Title: Polar metabolites in olaparib-adapted versus drug-naive human Kuramochi ovarian cancer cells

Kuramochi ovarian cancer cells were adapted to the PARP inhibitor olaparib by repeated growth at doubling doses, ending at 320 µM. Here the adapted population and the drug-naive parental cells, both cultured without drug, are compared by HILIC liquid chromatography–mass spectrometry of polar metabolites.

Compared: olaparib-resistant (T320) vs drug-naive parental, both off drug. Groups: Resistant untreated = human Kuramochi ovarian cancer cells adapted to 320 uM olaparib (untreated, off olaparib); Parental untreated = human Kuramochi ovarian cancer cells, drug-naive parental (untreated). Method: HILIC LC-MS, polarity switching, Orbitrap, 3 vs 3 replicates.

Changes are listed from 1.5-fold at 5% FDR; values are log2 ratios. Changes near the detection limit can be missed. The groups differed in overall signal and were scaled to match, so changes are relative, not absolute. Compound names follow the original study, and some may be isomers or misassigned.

Of 90 compounds compared, 16 were higher and 17 lower in “Resistant untreated” than in “Parental untreated”.

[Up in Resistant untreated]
{"compound": "Uracil", "log2_fold_change": "+4.0", "replicates_agreeing": "3/3", "q": 0.0004}
{"compound": "Hypotaurine", "log2_fold_change": "+3.7", "replicates_agreeing": "3/3", "q": "2e-05"}
{"compound": "Adenosine", "log2_fold_change": "+3.6", "replicates_agreeing": "3/3", "q": 0.008}
{"compound": "Uridine", "log2_fold_change": "+3.3", "replicates_agreeing": "3/3", "q": 0.003}
{"compound": "Guanosine", "log2_fold_change": "+3.1", "replicates_agreeing": "3/3", "q": 0.001}
{"compound": "Taurine", "log2_fold_change": "+2.8", "replicates_agreeing": "3/3", "q": "2e-05"}
{"compound": "Hypoxanthine", "log2_fold_change": "+2.8", "replicates_agreeing": "3/3", "q": 0.0005}
{"compound": "Guanine", "log2_fold_change": "+2.7", "replicates_agreeing": "3/3", "q": 0.0009}
{"compound": "Inosine", "log2_fold_change": "+2.3", "replicates_agreeing": "3/3", "q": 0.0005}
{"compound": "5'-Methylthioadenosine", "log2_fold_change": "+2.1", "replicates_agreeing": "3/3", "q": 0.04}
{"compound": "Nicotinamide", "log2_fold_change": "+1.9", "replicates_agreeing": "3/3", "q": 0.001}
{"compound": "Cytidine", "log2_fold_change": "+1.9", "replicates_agreeing": "3/3", "q": 0.006}
{"compound": "Lactic acid", "log2_fold_change": "+1.7", "replicates_agreeing": "3/3", "q": 0.002}
{"compound": "Glycerol 3-phosphate", "log2_fold_change": "+1.1", "replicates_agreeing": "3/3", "q": 0.02}
{"compound": "S-Adenosylhomocysteine", "log2_fold_change": "+0.7", "replicates_agreeing": "3/3", "q": 0.007}
{"compound": "Glycine", "log2_fold_change": "+0.7", "replicates_agreeing": "3/3", "q": 0.007}

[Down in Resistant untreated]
{"metabolite": "Pantothenic acid", "log2_fold_change": -2.6, "replicates_agreeing": "3/3", "q": "2e-05"}
{"metabolite": "CAR 5:0", "log2_fold_change": -2.0, "replicates_agreeing": "3/3", "q": "4e-05"}
{"metabolite": "Acetylcarnitine", "log2_fold_change": -1.9, "replicates_agreeing": "3/3", "q": 0.0005}
{"metabolite": "Carnosine", "log2_fold_change": -1.8, "replicates_agreeing": "3/3", "q": 0.003}
{"metabolite": "CAR 4:0", "log2_fold_change": -1.6, "replicates_agreeing": "3/3", "q": 0.0005}
{"metabolite": "Phosphocreatine", "log2_fold_change": -1.4, "replicates_agreeing": "3/3", "q": 0.02}
{"metabolite": "Glucose 6-phosphate", "log2_fold_change": -1.2, "replicates_agreeing": "3/3", "q": 0.03}
{"metabolite": "Xanthine", "log2_fold_change": -1.0, "replicates_agreeing": "3/3", "q": 0.0005}
{"metabolite": "N-Acetylserine", "log2_fold_change": -1.0, "replicates_agreeing": "3/3", "q": 0.001}
{"metabolite": "UDP", "log2_fold_change": -1.0, "replicates_agreeing": "3/3", "q": 0.007}
{"metabolite": "Glutathione", "log2_fold_change": -0.9, "replicates_agreeing": "3/3", "q": 0.04}
{"metabolite": "UDP-glucose", "log2_fold_change": -0.9, "replicates_agreeing": "3/3", "q": 0.007}
{"metabolite": "FAD", "log2_fold_change": -0.8, "replicates_agreeing": "3/3", "q": 0.006}
{"metabolite": "Allantoin", "log2_fold_change": -0.7, "replicates_agreeing": "3/3", "q": 0.01}
{"metabolite": "D-2-Hydroxyglutaric acid", "log2_fold_change": -0.7, "replicates_agreeing": "3/3", "q": 0.007}
{"metabolite": "Threonine", "log2_fold_change": -0.6, "replicates_agreeing": "3/3", "q": 0.04}
{"metabolite": "Carnitine", "log2_fold_change": -0.6, "replicates_agreeing": "3/3", "q": 0.02}

The adapted cells have much higher levels of many nucleosides and nucleobases, including uracil, uridine, adenosine, guanosine, inosine, hypoxanthine and guanine, which points to increased nucleotide turnover or salvage; xanthine, by contrast, falls. Taurine and hypotaurine also rise, while pantothenic acid, acetylcarnitine and short-chain acylcarnitines fall. The adapted cells went through long selection in culture, so some differences may reflect that history rather than resistance itself.